== Zea mays ZEAMMB73_Zm00001d021647 (submitted name: ABC transporter G family member 34) ==

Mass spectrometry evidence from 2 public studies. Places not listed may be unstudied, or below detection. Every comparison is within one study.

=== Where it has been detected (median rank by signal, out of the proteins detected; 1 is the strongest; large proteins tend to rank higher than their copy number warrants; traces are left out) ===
- root: rank 2400 of 3700 (2 studies, 1200 to 3700)

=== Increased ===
- live vs autoclaved Andropogon inoculum, both under drought, in roots of greenhouse-grown maize plants inoculated with Andropogon virginicus soil rhizobiota: 4.2× (n=3)
- live vs autoclaved Andropogon inoculum, both under ambient moisture, in roots of greenhouse-grown maize plants inoculated with Andropogon virginicus soil rhizobiota: 2.7× (n=3)